Adenylosuccinate synthetase isozyme 2 (ADSS2) in Equus caballus

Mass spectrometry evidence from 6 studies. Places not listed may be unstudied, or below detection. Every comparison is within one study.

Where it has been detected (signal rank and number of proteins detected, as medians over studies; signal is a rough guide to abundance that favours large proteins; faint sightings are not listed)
* myofibroblasts  rank 510 of 3200 (1 study)
* uterine fluid  rank 200 of 360 (1 study)
* left ventricle  rank 1100 of 2700 (1 study)
* left atrium  rank 1100 of 2800 (2 studies, 1000 to 1300)
* right atrium  rank 1200 of 3000 (1 study)
* superficial digital flexor tendon  rank 1800 of 4600 (1 study)
* common digital extensor tendon  rank 1800 of 3800 (1 study)
* articular cartilage  rank 1700 of 3000 (1 study)
* deep digital flexor tendon  rank 1900 of 3900 (1 study)